**WDR4 (tRNA (guanine-N(7)-)-methyltransferase non-catalytic subunit WDR4) in Homo sapiens (entries 1 to 191 of 383)**

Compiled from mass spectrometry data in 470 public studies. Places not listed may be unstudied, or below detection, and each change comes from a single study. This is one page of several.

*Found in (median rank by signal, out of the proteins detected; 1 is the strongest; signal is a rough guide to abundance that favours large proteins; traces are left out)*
  pancreatic stellate cells	no. 890 of 4200 (1 study)
  epidermis of skin equivalent	no. 1000 of 3700 (1 study)
  lentoid bodies	no. 1900 of 8700 (1 study)
  PSN1 cells	no. 2000 of 8900 (1 study)
  osteosarcoma cells	no. 1800 of 7100 (1 study)
  SW1463 cells	no. 2000 of 8600 (1 study)
  PC-3 and PC-3M cells	no. 1100 of 2600 (1 study)
  tumor pericytes	no. 1700 of 5600 (1 study)
  KCNR cells	no. 2100 of 8700 (1 study)
  trophectoderm-like cells	no. 2200 of 8600 (1 study)
  B-ALL cells	no. 1000 of 1800 (1 study)
  DAOY cells	no. 2000 of 7000 (1 study)
  SaOS-2 cells	no. 1900 of 5400 (2 studies, 1300 to 2400)
  SK-MEL-28 cells	no. 2700 of 11000 (1 study)
  giant cell tumor of bone cells	no. 2200 of 7000 (1 study)
  HPAC cells	no. 1700 of 4300 (2 studies, 1600 to 1800)
  mammary epithelial and breast cancer cell lines	no. 1700 of 4300 (1 study)
  1321N1 cells	no. 2800 of 11000 (1 study)
  pancreatic cancer cells	no. 2300 of 7000 (2 studies, 1400 to 3200)
  HCCLM3 cells	no. 2100 of 5800 (1 study)
  HEK293 Flp-In cells	no. 2600 of 8400 (1 study)
  glioma stem cells	no. 2300 of 7000 (3 studies, 2100 to 3900)
  HUVEC-CS cells	no. 2200 of 5900 (1 study)
  SW620 cells	no. 2300 of 6700 (4 studies, 1400 to 2700)
  K562 cells	no. 2200 of 6200 (19 studies, middle half 1900 to 2600)
  RPMI-8226 cells	no. 2200 of 6200 (2 studies, 2100 to 2400)
  Flp-In T-REx 293 cells	no. 2600 of 8300 (1 study)
  cultured cancer cells	no. 2600 of 8300 (1 study)
  MEG-01 cells	no. 2500 of 7300 (2 studies, 1900 to 3100)
  lymphoma cell lines	no. 2800 of 9100 (1 study)
  LP-1 cells	no. 2700 of 8100 (1 study)
  AsPC-1 cells	no. 2200 of 5300 (2 studies, 1400 to 2900)
  JeKo-1 cells	no. 2200 of 5500 (1 study)
  bone marrow mesenchymal stem cells	no. 2600 of 7100 (1 study)
  KMS-34 cells	no. 2100 of 4700 (1 study)
  OPM-2 cells	no. 2800 of 8100 (1 study)
  HMC3 cells	no. 2800 of 8200 (1 study)
  NT2-D1 cells	no. 2200 of 4800 (1 study)
  T24 cells	no. 2700 of 7700 (2 studies, 2600 to 2900)
  Ramos cells	no. 2500 of 6600 (3 studies, 1200 to 3800)
  LUHMES cells	no. 2200 of 4700 (2 studies, 2000 to 2300)
  A673 cells	no. 2500 of 6300 (1 study)
  Flp-In 293 cells	no. 2800 of 7700 (1 study)
  SW480 cells	no. 2800 of 7900 (5 studies, 2100 to 3600)
  AML cells	no. 2400 of 5700 (3 studies, 1500 to 3100)
  OV81.2 cells	no. 2700 of 7200 (1 study)
  NCI-H660 cells	no. 3100 of 9500 (1 study)
  OCI-Ly1 cells	no. 2800 of 7900 (1 study)
  GSC456 glioblastoma stem cells	no. 2700 of 7000 (1 study)
  OCI cells	no. 1700 of 2900 (1 study)
  MOLM-13 cells	no. 2800 of 7600 (2 studies, 1900 to 3800)
  SW480 and SW620 cells	no. 2000 of 3700 (1 study)
  LM3 cells	no. 2400 of 5300 (1 study)
  HT-1080 cells	no. 2700 of 6600 (4 studies, 2300 to 5400)
  RT-112 cells	no. 1700 of 2600 (1 study)
  BT-474 cells	no. 2900 of 8000 (2 studies, 1300 to 4600)
  HEK293 cells	no. 2800 of 7000 (31 studies, middle half 2200 to 3600)
  A549 cells (Homo sapiens with Influenza A virus)	no. 3100 of 8600 (3 studies, 2300 to 3300)
  HMy2.C1R cells	no. 2900 of 7700 (1 study)
  SK-N-BE(2)-C cells	no. 2300 of 4700 (1 study)
  RKO cells	no. 2800 of 7000 (5 studies, 1700 to 4400)
  KYSE-270 cells	no. 3000 of 8300 (1 study)
  Mast97 cells	no. 3100 of 8700 (1 study)
  H1299 cells	no. 2900 of 7500 (2 studies, 2600 to 3300)
  AMO-1 cells	no. 2500 of 5300 (1 study)
  LS180 cells	no. 3500 of 11000 (1 study)
  DU145 cells	no. 2700 of 6200 (2 studies, 1800 to 3500)
  U1 cells (Homo sapiens with Human immunodeficiency virus 1)	no. 2700 of 6400 (1 study)
  H441 cells	no. 3000 of 7700 (2 studies, 2900 to 3100)
  MCF-7 cells	no. 2800 of 6900 (15 studies, middle half 2300 to 3600)
  BE(2)-C cells	no. 3000 of 7400 (1 study)
  P12-ICHIKAWA cells	no. 2000 of 3300 (1 study)
  MAST109 cells	no. 3200 of 8700 (1 study)
  HaCaT cells (Homo sapiens with Human alphaherpesvirus 1)	no. 2600 of 5800 (1 study)
  SUIT-2 cells	no. 1700 of 2500 (1 study)
  HAP1 cells	no. 2900 of 7100 (10 studies, middle half 2400 to 4100)
  NCI-H2030 cells	no. 2600 of 5600 (2 studies)
  renal proximal tubular epithelial cells	no. 3000 of 7500 (1 study)
  MM.1S cells	no. 2600 of 5400 (7 studies, 1700 to 3400)
  pancreatic duct-like organoids	no. 2500 of 5000 (2 studies, 1100 to 3800)
  EGI-1 cells	no. 2700 of 5800 (1 study)
  renal proximal tubular epithelial cells (Homo sapiens with BK polyomavirus)	no. 3100 of 7500 (1 study)
  BxPC-3 cells	no. 2100 of 3400 (2 studies)
  melanoma	no. 3100 of 7400 (2 studies, 1700 to 4400)
  MO3.13 cells	no. 2000 of 3200 (1 study)
  granulosa cells	no. 2700 of 5700 (1 study)
  brain microvascular endothelial cells	no. 2600 of 5300 (3 studies, 2200 to 3700)
  MDA-MB-468 cells	no. 3400 of 8800 (2 studies, 2800 to 4100)
  SK-N-BE(2) cells	no. 3000 of 6600 (2 studies, 2600 to 3300)
  Patu-T cells	no. 1900 of 2800 (1 study)
  UM-UC-3 cells	no. 2400 of 4100 (2 studies, 1200 to 3500)
  LS1034 cells	no. 3300 of 7900 (1 study)
  N/TERT keratinocytes	no. 2500 of 4700 (1 study)
  NCI-H1568 cells	no. 3100 of 7200 (1 study)
  NALM-6 cells	no. 3400 of 8100 (1 study)
  EA.hy926 cells	no. 3300 of 7900 (2 studies, 2600 to 4000)
  jejunal enteroids	no. 3100 of 6700 (1 study)
  U937 cells	no. 2900 of 5800 (5 studies, 2700 to 4000)
  MV4-11 cells	no. 3100 of 6700 (5 studies, 2700 to 4200)
  Panc-1 cells	no. 3000 of 6200 (6 studies, 1200 to 3200)
  KM12L4a cells	no. 2900 of 5600 (1 study)
  T-REx-293 cells	no. 3200 of 7100 (2 studies, 2500 to 3900)
  SCaBER cells	no. 2800 of 5400 (1 study)
  A2780 cells	no. 3300 of 7300 (3 studies, 2300 to 4300)
  HepG2 cells	no. 3300 of 7400 (14 studies, middle half 3000 to 3900)
  THP-1 cells	no. 3000 of 6000 (7 studies, 2200 to 4200)
  HL-60 cells	no. 2900 of 5500 (4 studies, 2600 to 3900)
  HEK293T cells	no. 3000 of 6200 (31 studies, middle half 2400 to 3500)
  neural stem cells	no. 3600 of 8400 (2 studies, 3300 to 3800)
  22Rv1 cells	no. 3200 of 6700 (3 studies, 2700 to 4400)
  GP2d cells	no. 3100 of 6200 (1 study)
  HEL cells	no. 2900 of 5500 (1 study)
  CCRF-CEM cells	no. 2400 of 3600 (1 study)
  SH-SY5Y cells	no. 3400 of 7500 (11 studies, middle half 3000 to 3900)
  Hs 578T cells	no. 3000 of 5600 (2 studies, 2200 to 3700)
  A1847 cells	no. 2600 of 4400 (1 study)
  Ewing sarcoma cells	no. 3400 of 7300 (1 study)
  A-498 cells	no. 3400 of 7400 (1 study)
  KM12C cells	no. 3300 of 6800 (1 study)
  DLD-1 cells	no. 3800 of 8900 (3 studies, 3700 to 4100)
  PC-3 cells	no. 3400 of 7200 (6 studies, 2900 to 4000)
  cervical squamous cell carcinoma cells	no. 3200 of 6300 (1 study)
  hematopoietic stem cells	no. 2400 of 3500 (1 study)
  OVCAR-8 cells	no. 3200 of 6300 (2 studies, 2900 to 3400)
  U2OS cells	no. 3400 of 7400 (9 studies, middle half 3300 to 3700)
  MIA PaCa-2 cells	no. 3100 of 6100 (8 studies, middle half 3000 to 3400)
  SKOV3-IP1 cells	no. 3200 of 6300 (1 study)
  T-ALL cells	no. 3500 of 7500 (1 study)
  H460 cells	no. 2800 of 4800 (2 studies, 1900 to 3600)
  HMEC-1 cells	no. 2300 of 3300 (1 study)
  mesangial cells	no. 3300 of 6800 (1 study)
  Jurkat cells	no. 3500 of 7500 (7 studies, 2900 to 5400)
  WM239A cells	no. 3400 of 7200 (1 study)
  HCT116 cells	no. 3300 of 6700 (13 studies, middle half 3200 to 3600)
  induced pluripotent stem cells	no. 3600 of 7700 (13 studies, middle half 2600 to 3900)
  A549 cells (Homo sapiens with Influenza B virus)	no. 3000 of 5300 (1 study)
  293T cells (Homo sapiens with Severe acute respiratory syndrome coronavirus 2)	no. 3600 of 7600 (1 study)
  embryonic stem cells	no. 3700 of 8100 (4 studies, 3400 to 4700)
  MOLT-4 cells	no. 3200 of 6100 (1 study)
  MCF10A cells	no. 3600 of 7400 (3 studies, 3200 to 4000)
  293T cells	no. 3600 of 7600 (1 study)
  A549 cells	no. 3500 of 6900 (19 studies, middle half 2900 to 3700)
  T47D cells	no. 3000 of 5300 (2 studies, 2300 to 3700)
  SU.86.86 cells	no. 3700 of 7900 (1 study)
  colorectal tumor	no. 3700 of 8000 (2 studies, 2600 to 4900)
  SK-OV-3 cells	no. 2900 of 4900 (1 study)
  BJ-5ta cells	no. 3400 of 6400 (1 study)
  MFM223 and MDA-MB-231 cells	no. 3500 of 6900 (1 study)
  H4 cells	no. 3000 of 5100 (1 study)
  osteoblasts	no. 3500 of 7100 (1 study)
  HEL92.1.7 cells	no. 3200 of 5800 (1 study)
  SUM159PT cells	no. 3300 of 6000 (4 studies, 1200 to 3600)
  BT-549 cells	no. 3500 of 7000 (3 studies, 2700 to 3600)
  DKFZ-BT40 cells	no. 3200 of 5600 (1 study)
  SCC13 cells	no. 2800 of 4400 (1 study)
  HPAF-II cells	no. 2600 of 3800 (2 studies, 1800 to 3400)
  brain endothelial cells	no. 3900 of 8500 (1 study)
  HCT-15 cells	no. 3200 of 5400 (1 study)
  HEK293T cells (Homo sapiens with Severe acute respiratory syndrome coronavirus 2)	no. 3100 of 5200 (1 study)
  dermal microvascular endothelial cells	no. 3500 of 6700 (2 studies, 3100 to 4000)
  JHOC-5 cells	no. 3600 of 6900 (2 studies, 3400 to 3800)
  aortic endothelial cells	no. 4000 of 8600 (1 study)
  T cells	no. 3000 of 4900 (2 studies, 2800 to 3300)
  liver sinusoidal endothelial cells	no. 3600 of 6800 (1 study)
  A549-ACE2 cells (Homo sapiens with Severe acute respiratory syndrome coronavirus 2)	no. 3300 of 5700 (3 studies, 3300 to 3700)
  SNU-C5 cells (Homo sapiens with Escherichia coli)	no. 4200 of 9100 (1 study)
  Merkel cell carcinoma xenograft tumor (Homo sapiens with Mus musculus)	no. 4500 of 11000 (1 study)
  OCI-AML5 cells	no. 3400 of 5900 (1 study)
  Caco-2 cells	no. 3300 of 5700 (4 studies, 1800 to 4400)
  A549-ACE2 cells	no. 3300 of 5700 (3 studies, 3100 to 3800)
  UT-7 cells	no. 3400 of 5900 (1 study)
  1BR3-hTERT cells	no. 3800 of 7400 (1 study)
  AGS cells	no. 3500 of 6400 (2 studies, 3500 to 3600)
  SK-N-BE(2) cells (Homo sapiens with Human alphaherpesvirus 3)	no. 3300 of 5600 (1 study)
  KG-1 cells	no. 3500 of 6000 (1 study)
  ES-2 cells	no. 3100 of 4800 (1 study)
  iPSC-derived cardiomyocytes	no. 4100 of 8600 (2 studies, 1900 to 6400)
  SIG-M5 cells	no. 3400 of 5800 (1 study)
  cancer cell lines	no. 3700 of 6600 (1 study)
  HUVEC	no. 3900 of 7500 (4 studies, 3500 to 4600)
  SET-2 cells	no. 3500 of 5900 (1 study)
  umbilical vein endothelial cells	no. 3600 of 6200 (2 studies, 3100 to 4000)
  Panc 10.05 cells	no. 3400 of 5500 (1 study)
  SNU-C5 cells	no. 4100 of 8000 (1 study)
  OCI-AML3 cells	no. 3000 of 4300 (3 studies, 2700 to 3800)
  BT-20 cells	no. 4100 of 8100 (1 study)
  head and neck squamous cell carcinoma tumor	no. 4400 of 9200 (1 study)
  Ishikawa cells	no. 3800 of 6800 (1 study)
  ARPE-19 cells	no. 4200 of 8300 (1 study)
  mesenchymal stem cells	no. 3900 of 7200 (2 studies, 3700 to 4100)
  D283 Med cells	no. 4500 of 9600 (1 study)